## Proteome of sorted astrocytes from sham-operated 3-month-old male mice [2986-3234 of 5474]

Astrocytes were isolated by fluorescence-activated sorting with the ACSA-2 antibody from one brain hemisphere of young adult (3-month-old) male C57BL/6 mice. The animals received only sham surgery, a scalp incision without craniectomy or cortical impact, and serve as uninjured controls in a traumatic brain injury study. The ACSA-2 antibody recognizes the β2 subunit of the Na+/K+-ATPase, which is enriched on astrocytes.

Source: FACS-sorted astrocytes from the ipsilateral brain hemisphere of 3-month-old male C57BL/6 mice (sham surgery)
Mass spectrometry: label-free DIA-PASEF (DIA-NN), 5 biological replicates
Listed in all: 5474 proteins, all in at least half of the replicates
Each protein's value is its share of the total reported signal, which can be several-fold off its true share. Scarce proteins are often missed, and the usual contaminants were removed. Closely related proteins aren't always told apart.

| rank | gene | description | abundance (ppm) | seen in |
| --- | --- | --- | --- | --- |
| 2986 | Nop2 | 28S rRNA (cytosine-C(5))-methyltransferase | 37 | 5/5 |
| 2987 | Pdk1 | [Pyruvate dehydrogenase (acetyl-transferring)] kinase isozyme 1, mitochondrial | 37 | 5/5 |
| 2988 | Igkv8-28 | Immunoglobulin kappa variable 8-28 | 37 | 5/5 |
| 2989 | Wdr26 | WD repeat-containing protein 26 | 37 | 5/5 |
| 2990 | Bcam | Basal cell adhesion molecule | 37 | 5/5 |
| 2991 | Siae | Sialate O-acetylesterase | 37 | 5/5 |
| 2992 | Coq5 | 2-methoxy-6-polyprenyl-1,4-benzoquinol methylase, mitochondrial | 37 | 5/5 |
| 2993 | Prkag1 | 5'-AMP-activated protein kinase subunit gamma-1 | 37 | 5/5 |
| 2994 | Stard7 | StAR-related lipid transfer protein 7, mitochondrial | 37 | 5/5 |
| 2995 | Uckl1 | Uridine-cytidine kinase-like 1 | 37 | 5/5 |
| 2996 | Mrpl23 | Large ribosomal subunit protein uL23m | 37 | 5/5 |
| 2997 | Hp | Haptoglobin | 37 | 5/5 |
| 2998 | Afg1l | AFG1-like ATPase | 37 | 5/5 |
| 2999 | Pithd1 | PITH domain-containing protein 1 | 37 | 5/5 |
| 3000 | Cmtr1 | Cap-specific mRNA (nucleoside-2'-O-)-methyltransferase 1 | 37 | 5/5 |
| 3001 | Pgghg | Protein-glucosylgalactosylhydroxylysine glucosidase | 37 | 5/5 |
| 3002 | Cfap36 | Cilia- and flagella-associated protein 36 | 37 | 5/5 |
| 3003 | Edc4 | Enhancer of mRNA-decapping protein 4 | 37 | 5/5 |
| 3004 | Plgrkt | Plasminogen receptor (KT) | 37 | 5/5 |
| 3005 | Trip12 | E3 ubiquitin-protein ligase TRIP12 | 37 | 5/5 |
| 3006 | Nmt1 | Glycylpeptide N-tetradecanoyltransferase 1 | 37 | 5/5 |
| 3007 | Pcdh1 | Protocadherin 1 | 37 | 5/5 |
| 3008 | Pkp1 | Plakophilin-1 | 37 | 4/5 |
| 3009 | Cul3 | Cullin-3 | 37 | 5/5 |
| 3010 | Rasal1 | RasGAP-activating-like protein 1 | 37 | 5/5 |
| 3011 | Eppk1 | Epiplakin | 37 | 5/5 |
| 3012 | Fn1 | Fibronectin | 37 | 5/5 |
| 3013 | Fntb | Protein farnesyltransferase subunit beta | 37 | 5/5 |
| 3014 | Tmcc1 | Transmembrane and coiled-coil domains protein 1 | 37 | 5/5 |
| 3015 | Pdzd11 | PDZ domain-containing protein 11 | 36 | 5/5 |
| 3016 | Sord | Sorbitol dehydrogenase | 36 | 5/5 |
| 3017 | Csk | Tyrosine-protein kinase CSK | 36 | 5/5 |
| 3018 | Cul1 | Cullin-1 | 36 | 5/5 |
| 3019 | Myo1d | Unconventional myosin-Id | 36 | 5/5 |
| 3020 | Hdac2 | Histone deacetylase 2 | 36 | 5/5 |
| 3021 | Cant1 | Soluble calcium-activated nucleotidase 1 | 36 | 5/5 |
| 3022 | Spart | Spartin | 36 | 5/5 |
| 3023 | Cryzl1 | Quinone oxidoreductase-like protein 1 | 36 | 5/5 |
| 3024 | Chid1 | Chitinase domain-containing protein 1 | 36 | 5/5 |
| 3025 | Trrap | Transformation/transcription domain-associated protein | 36 | 4/5 |
| 3026 | Nufip2 | FMR1-interacting protein NUFIP2 | 36 | 5/5 |
| 3027 | Nasp | Nuclear autoantigenic sperm protein | 36 | 5/5 |
| 3028 | Opcml | Opioid binding protein/cell adhesion molecule-like | 36 | 5/5 |
| 3029 | Ptbp3 | Polypyrimidine tract-binding protein 3 | 36 | 5/5 |
| 3030 | Rragb | Ras-related GTP-binding protein B | 36 | 5/5 |
| 3031 | Tmem9b | Transmembrane protein 9B | 36 | 4/5 |
| 3032 | Higd1b | HIG1 domain family member 1B | 36 | 4/5 |
| 3033 | Flnc | Filamin-C | 36 | 5/5 |
| 3034 | H1-2 | Histone H1.2 | 36 | 5/5 |
| 3035 | Xpo7 | Exportin-7 | 36 | 5/5 |
| 3036 | Amacr | Alpha-methylacyl-CoA racemase | 36 | 5/5 |
| 3037 | Snx4 | Sorting nexin-4 | 36 | 5/5 |
| 3038 | Chst1 | Carbohydrate sulfotransferase 1 | 36 | 5/5 |
| 3039 | Rsph4a | Radial spoke head protein 4 homolog A | 36 | 5/5 |
| 3040 | Dlg4 | Disks large homolog 4 | 36 | 5/5 |
| 3041 | Hm13 | Signal peptide peptidase | 36 | 5/5 |
| 3042 | Scaf11 | SR-related CTD-associated factor 11 | 36 | 5/5 |
| 3043 | Cbx7 | Chromobox protein homolog 7 | 36 | 5/5 |
| 3044 | Kyat1 | Kynurenine--oxoglutarate transaminase 1 | 36 | 5/5 |
| 3045 | Tbc1d9b | TBC1 domain family member 9B | 36 | 5/5 |
| 3046 | Pisd | Phosphatidylserine decarboxylase proenzyme, mitochondrial | 36 | 5/5 |
| 3047 | Xrcc1 | DNA repair protein XRCC1 | 36 | 5/5 |
| 3048 | Bbox1 | Gamma-butyrobetaine dioxygenase | 36 | 5/5 |
| 3049 | Mettl9 | Protein-L-histidine N-pros-methyltransferase | 36 | 5/5 |
| 3050 | Gbf1 | Golgi-specific brefeldin A-resistance guanine nucleotide exchange factor 1 | 36 | 5/5 |
| 3051 | Rmnd5a | E3 ubiquitin-protein ligase RMND5A | 36 | 5/5 |
| 3052 | Prpsap1 | Phosphoribosyl pyrophosphate synthase-associated protein 1 | 36 | 5/5 |
| 3053 | Cdc42ep1 | Cdc42 effector protein 1 | 36 | 5/5 |
| 3054 | Ube2r2 | Ubiquitin-conjugating enzyme E2 R2 | 36 | 5/5 |
| 3055 | Rufy1 | RUN and FYVE domain-containing protein 1 | 36 | 5/5 |
| 3056 | Sybu | Syntabulin | 36 | 5/5 |
| 3057 | Rsrc1 | Serine/Arginine-related protein 53 | 36 | 5/5 |
| 3058 | Mvk | Mevalonate kinase | 36 | 5/5 |
| 3059 | Snrpc | U1 small nuclear ribonucleoprotein C | 36 | 4/5 |
| 3060 | B3glct | Beta-1,3-glucosyltransferase | 36 | 5/5 |
| 3061 | Tbc1d17 | TBC1 domain family member 17 | 36 | 5/5 |
| 3062 | Nxf1 | Nuclear RNA export factor 1 | 36 | 5/5 |
| 3063 | Lipa | Lysosomal acid lipase/cholesteryl ester hydrolase | 36 | 5/5 |
| 3064 | Ttc38 | Tetratricopeptide repeat protein 38 | 36 | 5/5 |
| 3065 | Psme3ip1 | PSME3-interacting protein | 36 | 5/5 |
| 3066 | Gabrb1 | Gamma-aminobutyric acid receptor subunit beta-1 | 35 | 5/5 |
| 3067 | Taf4 | TATA-box binding protein associated factor 4 | 35 | 5/5 |
| 3068 | Rock2 | Rho-associated protein kinase 2 | 35 | 5/5 |
| 3069 | Sat2 | Thialysine N-epsilon-acetyltransferase | 35 | 5/5 |
| 3070 | Ctnna2 | Catenin alpha-2 | 35 | 5/5 |
| 3071 | Prps2 | Ribose-phosphate pyrophosphokinase 2 | 35 | 5/5 |
| 3072 | Rbm26 | RNA-binding protein 26 | 35 | 5/5 |
| 3073 | Arid2 | AT-rich interactive domain-containing protein 2 | 35 | 5/5 |
| 3074 | Npas3 | Neuronal PAS domain-containing protein 3 | 35 | 5/5 |
| 3075 | Ehd4 | EH domain-containing protein 4 | 35 | 5/5 |
| 3076 | Cth | Cystathionine gamma-lyase | 35 | 5/5 |
| 3077 | Igkv1-88 | Immunoglobulin kappa chain variable 1-88 | 35 | 5/5 |
| 3078 | Pcbp4 | Poly(rC)-binding protein 4 | 35 | 5/5 |
| 3079 | Luzp2 | Leucine zipper protein 2 | 35 | 5/5 |
| 3080 | Nucks1 | Nuclear ubiquitous casein and cyclin-dependent kinase substrate 1 | 35 | 5/5 |
| 3081 | Slc30a1 | Proton-coupled zinc antiporter SLC30A1 | 35 | 5/5 |
| 3082 | Dnajc9 | DnaJ homolog subfamily C member 9 | 35 | 5/5 |
| 3083 | Dcakd | Dephospho-CoA kinase domain-containing protein | 35 | 5/5 |
| 3084 | Elp5 | Elongator complex protein 5 | 35 | 5/5 |
| 3085 | Ash2l | Set1/Ash2 histone methyltransferase complex subunit ASH2 | 35 | 5/5 |
| 3086 | Txndc15 | Thioredoxin domain-containing protein 15 | 35 | 5/5 |
| 3087 | Mrps30 | Large ribosomal subunit protein mL65 | 35 | 5/5 |
| 3088 | Cstf2t | Cleavage stimulation factor subunit 2 tau variant | 35 | 5/5 |
| 3089 | Klhdc7a | Kelch domain-containing protein 7A | 35 | 5/5 |
| 3090 | B3gat3 | Galactosylgalactosylxylosylprotein 3-beta-glucuronosyltransferase 3 | 35 | 5/5 |
| 3091 | Ankfy1 | Rabankyrin-5 | 35 | 5/5 |
| 3092 | Abcb7 | Iron-sulfur clusters transporter ABCB7, mitochondrial | 35 | 5/5 |
| 3093 | Jmjd1c | Probable JmjC domain-containing histone demethylation protein 2C | 35 | 5/5 |
| 3094 | Srgap3 | SLIT-ROBO Rho GTPase-activating protein 3 | 35 | 5/5 |
| 3095 | Snx18 | Sorting nexin-18 | 35 | 5/5 |
| 3096 | Myo1c | Unconventional myosin-Ic | 35 | 5/5 |
| 3097 | Tstd3 | Thiosulfate sulfurtransferase/rhodanese-like domain-containing protein 3 | 35 | 5/5 |
| 3098 | Memo1 | Protein MEMO1 | 35 | 5/5 |
| 3099 | Klc2 | Kinesin light chain 2 | 35 | 5/5 |
| 3100 | Tle5 | TLE family member 5 | 35 | 5/5 |
| 3101 | Spag7 | Sperm-associated antigen 7 | 35 | 5/5 |
| 3102 | Fryl | FRY like transcription coactivator | 35 | 5/5 |
| 3103 | Lmcd1 | LIM and cysteine-rich domains protein 1 | 35 | 5/5 |
| 3104 | Mospd2 | Motile sperm domain-containing protein 2 | 35 | 5/5 |
| 3105 | Bsdc1 | BSD domain-containing protein 1 | 35 | 5/5 |
| 3106 | Itfg1 | T-cell immunomodulatory protein | 35 | 5/5 |
| 3107 | Thumpd1 | THUMP domain-containing protein 1 | 35 | 5/5 |
| 3108 | Pofut1 | GDP-fucose protein O-fucosyltransferase 1 | 35 | 5/5 |
| 3109 | Ncan | Neurocan core protein | 35 | 5/5 |
| 3110 | Abcf2 | ATP-binding cassette sub-family F member 2 | 35 | 5/5 |
| 3111 | Eif3d | Eukaryotic translation initiation factor 3 subunit D | 35 | 5/5 |
| 3112 | Slc25a27 | Mitochondrial uncoupling protein 4 | 35 | 4/5 |
| 3113 | Arfgef2 | Brefeldin A-inhibited guanine nucleotide-exchange protein 2 | 35 | 5/5 |
| 3114 | Fgfr3 | Fibroblast growth factor receptor 3 | 35 | 5/5 |
| 3115 | 5730455P16Rik |  | 35 | 5/5 |
| 3116 | Arr3 | Arrestin-C | 35 | 5/5 |
| 3117 | Clpb | Mitochondrial disaggregase | 35 | 5/5 |
| 3118 | Man2b2 | Epididymis-specific alpha-mannosidase | 35 | 5/5 |
| 3119 | Plcb3 | 1-phosphatidylinositol 4,5-bisphosphate phosphodiesterase beta-3 | 34 | 5/5 |
| 3120 | Akt2 | RAC-beta serine/threonine-protein kinase | 34 | 5/5 |
| 3121 | Fars2 | Phenylalanine--tRNA ligase, mitochondrial | 34 | 5/5 |
| 3122 | Gmppb | Mannose-1-phosphate guanylyltransferase catalytic subunit beta | 34 | 5/5 |
| 3123 | Cep128 | Centrosomal protein of 128 kDa | 34 | 5/5 |
| 3124 | Golga3 | Golgin subfamily A member 3 | 34 | 5/5 |
| 3125 | Maea | E3 ubiquitin-protein transferase MAEA | 34 | 3/5 |
| 3126 | Oga | Protein O-GlcNAcase | 34 | 5/5 |
| 3127 | Ndufaf1 | Complex I intermediate-associated protein 30, mitochondrial | 34 | 5/5 |
| 3128 | Ptar1 | Protein prenyltransferase alpha subunit repeat containing 1 | 34 | 5/5 |
| 3129 | Msh6 | DNA mismatch repair protein Msh6 | 34 | 4/5 |
| 3130 | Reps1 | RalBP1-associated Eps domain-containing protein 1 | 34 | 5/5 |
| 3131 | Etf1 | Eukaryotic peptide chain release factor subunit 1 | 34 | 5/5 |
| 3132 | Tfcp2 | Alpha-globin transcription factor CP2 | 34 | 5/5 |
| 3133 | Bcl2l2 | Bcl-2-like protein 2 | 34 | 5/5 |
| 3134 | H2ac21 | Histone H2A type 2-B | 34 | 5/5 |
| 3135 | Relch | RAB11-binding protein RELCH | 34 | 5/5 |
| 3136 | Rfx3 | Transcription factor RFX3 | 34 | 5/5 |
| 3137 | Mthfd2 | Bifunctional methylenetetrahydrofolate dehydrogenase/cyclohydrolase, mitochondrial | 34 | 4/5 |
| 3138 | Ift70b | Intraflagellar transport protein 70B | 34 | 5/5 |
| 3139 | Gcn1 | Stalled ribosome sensor GCN1 | 34 | 5/5 |
| 3140 | Dpp8 | Dipeptidyl peptidase 8 | 34 | 5/5 |
| 3141 | Ncdn | Neurochondrin | 34 | 5/5 |
| 3142 | Ahctf1 | Protein ELYS | 34 | 5/5 |
| 3143 | Dynlt1 | Dynein light chain Tctex-type 1 | 34 | 5/5 |
| 3144 | Brms1l | Breast cancer metastasis-suppressor 1-like protein | 34 | 5/5 |
| 3145 | Cetn3 | Centrin-3 | 34 | 5/5 |
| 3146 | Bloc1s1 | Biogenesis of lysosome-related organelles complex 1 subunit 1 | 34 | 5/5 |
| 3147 | Atl2 | Atlastin-2 | 34 | 5/5 |
| 3148 | Rps17 | Small ribosomal subunit protein eS17 | 34 | 5/5 |
| 3149 | Nfasc | Neurofascin | 34 | 5/5 |
| 3150 | Wdr12 | Ribosome biogenesis protein WDR12 | 34 | 5/5 |
| 3151 | Man1b1 | Endoplasmic reticulum mannosyl-oligosaccharide 1,2-alpha-mannosidase | 34 | 5/5 |
| 3152 | Ptrh2 | Peptidyl-tRNA hydrolase 2, mitochondrial | 34 | 5/5 |
| 3153 | Guk1 | Guanylate kinase | 34 | 5/5 |
| 3154 | Steep1 | STING ER exit protein | 34 | 5/5 |
| 3155 | Srp68 | Signal recognition particle subunit SRP68 | 34 | 5/5 |
| 3156 | Bpgm | Bisphosphoglycerate mutase | 34 | 5/5 |
| 3157 | Gle1 | mRNA export factor GLE1 | 34 | 5/5 |
| 3158 | Ccdc22 | Coiled-coil domain-containing protein 22 | 34 | 5/5 |
| 3159 | Rnf40 | E3 ubiquitin-protein ligase BRE1B | 34 | 5/5 |
| 3160 | Nrf1 | Nuclear respiratory factor 1 | 34 | 5/5 |
| 3161 | Slc25a10 | Mitochondrial dicarboxylate carrier | 34 | 5/5 |
| 3162 | Surf1 | Surfeit locus protein 1 | 34 | 5/5 |
| 3163 | Yap1 | Transcriptional coactivator YAP1 | 34 | 5/5 |
| 3164 | Tpp2 | Tripeptidyl-peptidase 2 | 34 | 5/5 |
| 3165 | Hspa1l | Heat shock 70 kDa protein 1-like | 34 | 4/5 |
| 3166 | Stk4 | Serine/threonine-protein kinase 4 | 34 | 5/5 |
| 3167 | Anks1a | Ankyrin repeat and SAM domain-containing protein 1A | 34 | 4/5 |
| 3168 | Taf12 | Transcription initiation factor TFIID subunit 12 | 34 | 4/5 |
| 3169 | Homer3 | Homer protein homolog 3 | 34 | 5/5 |
| 3170 | Gmpr2 | GMP reductase 2 | 34 | 5/5 |
| 3171 | Dnajb4 | DnaJ homolog subfamily B member 4 | 34 | 5/5 |
| 3172 | Slc6a20a | Sodium- and chloride-dependent transporter XTRP3A | 34 | 4/5 |
| 3173 | Nsdhl | Sterol-4-alpha-carboxylate 3-dehydrogenase, decarboxylating | 34 | 5/5 |
| 3174 | Tspan9 | Tetraspanin-9 | 34 | 4/5 |
| 3175 | Ace2 | Angiotensin-converting enzyme 2 | 34 | 5/5 |
| 3176 | Sdr9c7 | Short-chain dehydrogenase/reductase family 9C member 7 | 34 | 5/5 |
| 3177 | Gcc2 | GRIP and coiled-coil domain-containing protein 2 | 34 | 5/5 |
| 3178 | Ptprd | Receptor-type tyrosine-protein phosphatase delta | 34 | 5/5 |
| 3179 | Lig3 | DNA ligase 3 | 34 | 5/5 |
| 3180 | Map3k5 | Mitogen-activated protein kinase kinase kinase 5 | 33 | 3/5 |
| 3181 | Rnf14 | E3 ubiquitin-protein ligase RNF14 | 33 | 5/5 |
| 3182 | Nxn | Nucleoredoxin | 33 | 5/5 |
| 3183 | Wdr91 | WD repeat-containing protein 91 | 33 | 5/5 |
| 3184 | Dock7 | Dedicator of cytokinesis protein 7 | 33 | 5/5 |
| 3185 | Cc2d1b | Coiled-coil and C2 domain-containing protein 1B | 33 | 5/5 |
| 3186 | Lrrc47 | Leucine-rich repeat-containing protein 47 | 33 | 5/5 |
| 3187 | Pipox | Peroxisomal sarcosine oxidase | 33 | 5/5 |
| 3188 | Galm | Galactose mutarotase | 33 | 5/5 |
| 3189 | Syngr3 | Synaptogyrin-3 | 33 | 5/5 |
| 3190 | Prpf3 | U4/U6 small nuclear ribonucleoprotein Prp3 | 33 | 5/5 |
| 3191 | Golga4 | Golgin subfamily A member 4 | 33 | 5/5 |
| 3192 | Bax | Apoptosis regulator BAX | 33 | 5/5 |
| 3193 | Cab39 | Calcium-binding protein 39 | 33 | 5/5 |
| 3194 | Stam2 | Signal transducing adapter molecule 2 | 33 | 5/5 |
| 3195 | Atp6v0a2 | V-type proton ATPase 116 kDa subunit a 2 | 33 | 4/5 |
| 3196 | Sec11a | Signal peptidase complex catalytic subunit SEC11A | 33 | 5/5 |
| 3197 | Dock9 | Dedicator of cytokinesis protein 9 | 33 | 5/5 |
| 3198 | Trps1 | Zinc finger transcription factor Trps1 | 33 | 5/5 |
| 3199 | Mapk14 | Mitogen-activated protein kinase 14 | 33 | 5/5 |
| 3200 | Abcg2 | Broad substrate specificity ATP-binding cassette transporter ABCG2 | 33 | 5/5 |
| 3201 | Slc15a2 | Solute carrier family 15 member 2 | 33 | 5/5 |
| 3202 | Supt6h | Transcription elongation factor SPT6 | 33 | 5/5 |
| 3203 | Ccdc190 | Coiled-coil domain-containing protein 190 | 33 | 5/5 |
| 3204 | Il1rap | Interleukin-1 receptor accessory protein | 33 | 5/5 |
| 3205 | Pi4ka | Phosphatidylinositol 4-kinase alpha | 33 | 5/5 |
| 3206 | Kif2a | Kinesin-like protein KIF2A | 33 | 5/5 |
| 3207 | Arl2bp | ADP-ribosylation factor-like protein 2-binding protein | 33 | 5/5 |
| 3208 | Tbc1d13 | TBC1 domain family member 13 | 33 | 4/5 |
| 3209 | Atrx | Transcriptional regulator ATRX | 33 | 5/5 |
| 3210 | Stn1 | CST complex subunit STN1 | 33 | 5/5 |
| 3211 | Jakmip1 | Janus kinase and microtubule-interacting protein 1 | 33 | 5/5 |
| 3212 | Sugp1 | SURP and G-patch domain-containing protein 1 | 33 | 5/5 |
| 3213 | Abi2 | Abl interactor 2 | 33 | 5/5 |
| 3214 | Isoc2b | Isochorismatase domain-containing protein 2B | 33 | 5/5 |
| 3215 | Glrx2 | Glutaredoxin-2, mitochondrial | 33 | 5/5 |
| 3216 | Acp2 | Lysosomal acid phosphatase | 33 | 5/5 |
| 3217 | Pde12 | 2',5'-phosphodiesterase 12 | 33 | 5/5 |
| 3218 | Pds5b | Sister chromatid cohesion protein PDS5 homolog B | 33 | 5/5 |
| 3219 | Usp39 | Ubiquitin carboxyl-terminal hydrolase 39 | 33 | 5/5 |
| 3220 | Exoc4 | Exocyst complex component 4 | 33 | 5/5 |
| 3221 | Prkcb | Protein kinase C beta type | 33 | 5/5 |
| 3222 | Mogs | Mannosyl-oligosaccharide glucosidase | 33 | 5/5 |
| 3223 | Lhpp | Phospholysine phosphohistidine inorganic pyrophosphate phosphatase | 33 | 5/5 |
| 3224 | Vps33a | Vacuolar protein sorting-associated protein 33A | 33 | 5/5 |
| 3225 | Wdr33 | pre-mRNA 3' end processing protein WDR33 | 33 | 5/5 |
| 3226 | Taf10 | Transcription initiation factor TFIID subunit 10 | 33 | 5/5 |
| 3227 | Wars2 | Tryptophan--tRNA ligase, mitochondrial | 32 | 5/5 |
| 3228 | Atg7 | Ubiquitin-like modifier-activating enzyme ATG7 | 32 | 5/5 |
| 3229 | Rpap3 | RNA polymerase II-associated protein 3 | 32 | 5/5 |
| 3230 | Chmp7 | Charged multivesicular body protein 7 | 32 | 5/5 |
| 3231 | Ypel5 | Protein yippee-like 5 | 32 | 5/5 |
| 3232 | Plcg1 | 1-phosphatidylinositol 4,5-bisphosphate phosphodiesterase gamma-1 | 32 | 5/5 |
| 3233 | Wdr47 | WD repeat-containing protein 47 | 32 | 5/5 |
| 3234 | Lama5 | Laminin subunit alpha-5 | 32 | 5/5 |